**UV-dependent crosslinking of a fendiline photoaffinity probe in Acinetobacter baumannii ATCC 17978**

A photoreactive derivative of an antibacterial fendiline analogue was added to live A. baumannii at its minimal inhibitory concentration. One set of cultures was UV-irradiated to covalently attach the probe to nearby proteins, and the other was left unirradiated. Probe-bound proteins were then enriched on streptavidin beads, so the comparison isolates proteins captured through light-activated crosslinking.

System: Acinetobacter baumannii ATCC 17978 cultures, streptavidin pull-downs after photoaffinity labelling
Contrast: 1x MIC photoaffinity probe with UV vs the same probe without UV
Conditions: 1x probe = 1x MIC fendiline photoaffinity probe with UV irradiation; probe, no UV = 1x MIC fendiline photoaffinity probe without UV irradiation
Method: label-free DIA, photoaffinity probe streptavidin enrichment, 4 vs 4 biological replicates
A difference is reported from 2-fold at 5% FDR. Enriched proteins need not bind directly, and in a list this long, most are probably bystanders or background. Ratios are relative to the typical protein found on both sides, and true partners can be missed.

Of 927 proteins tested, 166 were enriched.

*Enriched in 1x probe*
Small-conductance mechanosensitive channel (AUO97_11055): 65×, 4/4 agree; Uncharacterized protein (AUO97_01585): 53×, 4/4 agree; Enoyl-CoA hydratase (echA8_2): 33×, 4/4 agree; Amino acid permease (proY): 31×, 4/4 agree; EcsC family protein (AUO97_11520): 30×, 4/4 agree; Protein translocase subunit SecY (secY): 20×, 4/4 agree; Universal stress protein (A1E89_RS11525): 17×, 4/4 agree; ABC transporter permease subunit (gltK): 14×, 4/4 agree; Ubiquinol oxidase subunit 2 (cyoA): 12×, 4/4 agree; Alpha-ketoglutarate permease (kgtP_1): 11×, 4/4 agree; Uncharacterized protein (A1E89_RS14540): 9.8×, 4/4 agree; Aminopyrimidine aminohydrolase (tenA): 9.5×, 4/4 agree; NADH dehydrogenase I chain L (nuoL): 9.3×, 4/4 agree; NADH-quinone oxidoreductase subunit H (nuoH): 8.6×, 4/4 agree; Membrane protein (ABR2091_1161): 8.6×, 4/4 agree; UDP-glucose 4-epimerase (AUO97_06600): 8.2×, 4/4 agree; Carbon starvation protein A (cstA): 7.4×, 4/4 agree; ABC transporter periplasmic substrate-binding protein (mlaD): 7.3×, 4/4 agree; Cation acetate symporter (actP): 7×, 4/4 agree; LemA (A7M90_14370): 6.9×, 4/4 agree; Amino acid permease (A0141_RS11055): 6.6×, 4/4 agree; Rhodanese (yibN_1): 6.5×, 4/4 agree; Gluconate permease (gntT): 6.3×, 4/4 agree; Activator of HSP90 ATPase (A1E89_RS13740): 6.2×, 4/4 agree; TRAP C4-dicarboxylate transport system permease DctM subunit domain-containing protein (AUO97_04240): 6.1×, 4/4 agree; DUF1049 domain-containing protein (lapA): 6.1×, 4/4 agree; DUF4442 domain-containing protein (AUO97_08890): 5.9×, 4/4 agree; Divalent metal cation transporter (A7M90_06400): 5.6×, 4/4 agree; Phosphatidylglycerol--prolipoprotein diacylglyceryl transferase (lgt): 5.6×, 4/4 agree; Protein translocase subunit SecD (secD): 5.5×, 4/4 agree.
Zinc ribbon domain-containing protein (A7M90_16605): 5.4×, 4/4 agree; AlgW protein (mucD_2): 5.4×, 4/4 agree; Large ribosomal subunit protein bL12 (rplL): 5.2×, 4/4 agree; Polysaccharide biosynthesis tyrosine autokinase (wzc): 5.1×, 4/4 agree; VOC family protein (AUO97_03210): 5×, 4/4 agree; Sodium/glutamate symporter (gltS): 5×, 4/4 agree; FHA domain-containing protein (AUO97_08795): 4.9×, 4/4 agree; Outer membrane lipoprotein Blc (blc): 4.7×, 4/4 agree; OmpA-like domain-containing protein (AUO97_03195): 4.1×, 4/4 agree; Nitroreductase (A0141_RS14125): 3.9×, 4/4 agree; NADH-quinone oxidoreductase subunit A (ndhC): 3.8×, 4/4 agree; Gamma carbonic anhydrase family protein (AUO97_14225): 3.7×, 4/4 agree; Acyl-CoA desaturase (desA3_2): 3.6×, 4/4 agree; Uncharacterized protein (AB945B12_04003): 3.6×, 4/4 agree; NADH(P)-binding family protein (ABR2091_1637): 3.5×, 4/4 agree; diacylglycerol O-acyltransferase (AUO97_02860): 3.5×, 4/4 agree; M48 family metallopeptidase (yggG_2): 3.5×, 4/4 agree; Cell division topological specificity factor (minE): 3.4×, 4/4 agree; Histidine biosynthesis bifunctional protein HisIE (hisI): 3.3×, 4/4 agree; Outer membrane protein (wza): 3.3×, 4/4 agree; Outer membrane protein assembly factor BamA (bamA): 3.3×, 4/4 agree; Alpha-beta hydrolase family esterase (A0141_RS16140): 3.3×, 4/4 agree; Penicillin-binding protein 1A (ponA): 3×, 4/4 agree; Thiol:disulfide interchange protein (AUO97_08645): 3×, 4/4 agree; Polyamine export protein (ytfL): 3×, 4/4 agree; Large ribosomal subunit protein bL9 (rplI): 3×, 4/4 agree; 2-hydroxychromene-2-carboxylate isomerase/DsbA-like thioredoxin domain (A0141_RS06765): 3×, 4/4 agree; ATP synthase subunit c (atpE): 3×, 4/4 agree; Acriflavine resistance protein A (adeI): 2.9×, 4/4 agree; ABC transporter (ubiB_2): 2.9×, 4/4 agree.
FAD-dependent oxidoreductase (AUO97_01300): 2.9×, 4/4 agree; Signal peptide (ABUW_0333): 2.9×, 4/4 agree; Copper homeostasis protein (nlpE): 2.9×, 4/4 agree; Uncharacterized protein (AUO97_17565): 2.8×, 4/4 agree; Protein tolA (A0141_RS09645): 2.8×, 4/4 agree; Short-chain dehydrogenase (AUO97_12875): 2.8×, 4/4 agree; Uncharacterized protein (A0141_RS14110): 2.7×, 4/4 agree; Entericidin (ecnB): 2.7×, 4/4 agree; serine O-acetyltransferase (cysE): 2.7×, 4/4 agree; Dihydrolipoamide acetyltransferase component of pyruvate dehydrogenase complex (AUO97_05685): 2.6×, 4/4 agree; Glucose dehydrogenase (AUO97_17235): 2.6×, 4/4 agree; L-lactate dehydrogenase (lldD): 2.6×, 4/4 agree; ATP-dependent zinc metalloprotease FtsH (ftsH): 2.5×, 4/4 agree; Kinase (AUO97_18845): 2.5×, 4/4 agree; ABC transporter permease subunit (gltK_2): 2.4×, 4/4 agree; Deoxyribonuclease (ycfH): 2.4×, 4/4 agree; RNA polymerase sigma factor RpoD (rpoD): 2.4×, 4/4 agree; DUF333 domain-containing protein (A1E89_RS02660): 2.3×, 4/4 agree; Ferrous iron transport protein B (feoB): 2.3×, 4/4 agree; Homoserine dehydrogenase (hom_2): 2.3×, 4/4 agree; Phosphotransferase family protein (AUO97_17195): 2.3×, 4/4 agree; Ester cyclase (Aba7835_19060): 2.2×, 4/4 agree; Membrane protein (A1E89_RS15380): 2.2×, 4/4 agree; Guanine deaminase (AUO97_07270): 2.2×, 4/4 agree; Biopolymer transport protein ExbB (tolQ_1): 2.1×, 4/4 agree; Uncharacterized protein (AB945B12_01041): 2.1×, 4/4 agree; Hydroxyacylglutathione hydrolase (gloB): 2.1×, 4/4 agree; Dienelactone hydrolase (clcD_2): 2.1×, 4/4 agree; DcaP-like protein (AUO97_02750): 2.1×, 4/4 agree; Beta-lactamase family protein (AUO97_18395): 2×, 4/4 agree.
Aldehyde dehydrogenase (AUO97_12745): 2×, 4/4 agree; DUF4442 domain-containing protein (AUO97_03850): 2×, 4/4 agree.

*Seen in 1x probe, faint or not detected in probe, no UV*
Outer membrane protein (ABUW_0166): 4/4 replicates; Ancillary SecYEG translocon subunit (A0141_RS07785): 4/4 replicates; EsvE2 (A7M90_04760): 4/4 replicates; Co-chaperone protein HscB homolog (hscB): 4/4 replicates; Uncharacterized protein (AUO97_12210): 4/4 replicates; Uncharacterized protein (AUO97_06545): 4/4 replicates; Glutathione S-transferase (AUO97_18560): 4/4 replicates; Uncharacterized protein (AUO97_05195): 4/4 replicates; DUF4339 domain-containing protein (A0141_RS14580): 4/4 replicates; Peptidase S49 (sppA): 4/4 replicates; dsbG: 4/4 replicates.
Cytochrome bo(3) ubiquinol oxidase subunit 1 (cyoB): 4/4 replicates; OmpW family protein (ompW): 4/4 replicates; DNA translocase FtsK (AUO97_11575): 4/4 replicates; Outer membrane protein assembly factor BamD (bamD): 4/4 replicates; Membrane protein (A1E89_RS08780): 4/4 replicates; Protein-export membrane protein SecF (secF): 4/4 replicates; Lipopolysaccharide export system protein LptA (lptA): 4/4 replicates; C4-dicarboxylate transport protein (dctA): 4/4 replicates; ATPase (A7M90_10930): 4/4 replicates; Lipoprotein (A0141_RS14395): 4/4 replicates; Cytochrome ubiquinol oxidase subunit I (AUO97_14690): 4/4 replicates.
Amino acid transporter (lysP_1): 4/4 replicates; Alanine/glycine transport protein (agcS): 4/4 replicates; Peptidyl-prolyl cis-trans isomerase (fkpA): 4/4 replicates; MFS transporter (AUO97_17175): 4/4 replicates; Oxidoreductase (AB945B12_00261): 4/4 replicates; Undecaprenyl-diphosphatase (uppP): 4/4 replicates; Uncharacterized protein (AUO97_11760): 4/4 replicates; Zinc metalloprotease (rseP): 4/4 replicates; Guanine permease (purP): 4/4 replicates; Small-conductance mechanosensitive channel (mscS_1): 4/4 replicates; Protein translocase subunit SecE (secE): 4/4 replicates.
Cell division protein FtsL (ftsL): 4/4 replicates; NADH-quinone oxidoreductase subunit N (nuoN): 4/4 replicates; Phasin family protein (phaF): 4/4 replicates; Short chain fatty acid transporter family protein (atoE): 4/4 replicates; Mechanosensitive ion channel (ybdG): 4/4 replicates; Apolipoprotein A1/A4/E domain (A7M90_18985): 4/4 replicates; Aromatic amino acid transport protein AroP (aroP_2): 4/4 replicates; Membrane protein (AB945B12_01453): 4/4 replicates; Permease (lptG): 4/4 replicates; Probable membrane transporter protein (A0141_RS01440): 4/4 replicates; Probable peptidoglycan glycosyltransferase FtsW (ftsW): 4/4 replicates.
Cation transporter (czcA_1): 4/4 replicates; Uncharacterized protein (AUO97_05100): 4/4 replicates; Protease HtpX (htpX): 4/4 replicates; Membrane protein insertase YidC (yidC): 4/4 replicates; Sodium/proline symporter (putP): 4/4 replicates; Signal peptidase I (lepB): 4/4 replicates; Membrane protein (ACX61_17725): 4/4 replicates; Uncharacterized protein (ACX61_19095): 4/4 replicates; Peptidoglycan glycosyltransferase MrdB (rodA): 4/4 replicates; Amino acid permease family protein (lysP_2): 4/4 replicates; Hemolysin (A1E89_RS10865): 4/4 replicates.
Catalase-related peroxidase (AUO97_14270): 4/4 replicates; Uncharacterized protein (AUO97_01320): 4/4 replicates; Accessory factor UbiK family protein (A0141_RS16440): 4/4 replicates; Universal stress protein (uspA-1): 4/4 replicates; Membrane protein (yqjF): 4/4 replicates; Uncharacterized protein (AUO97_10210): 4/4 replicates; Large ribosomal subunit protein uL10 (rplJ): 4/4 replicates; Recombinase (AUO97_02645): 4/4 replicates; Glycine cleavage system H protein (gcvH): 4/4 replicates; Ubiquinone biosynthesis protein (ubiJ): 4/4 replicates; histidine kinase (bfmS): 4/4 replicates.
C4-dicarboxylate transport protein (dctA_3): 4/4 replicates; MFS transporter (AUO97_01030): 4/4 replicates; Succinate dehydrogenase cytochrome b556 subunit (sdhC): 4/4 replicates; Uncharacterized protein (AUO97_10440): 4/4 replicates; Outer membrane protein assembly factor BamB (bamB): 4/4 replicates; Ferrochelatase (hemH): 4/4 replicates; Porin (oprB_1): 4/4 replicates; Uncharacterized protein (AUO97_07250): 4/4 replicates.

Membrane transporters, translocon components (SecY and an ancillary SecYEG subunit) and respiratory chain proteins (NuoL, NuoH, CyoA, CyoB) are prominent among the UV-dependent captures. This points to labelling concentrated in the cell envelope. Not all of these need be specific targets of the compound.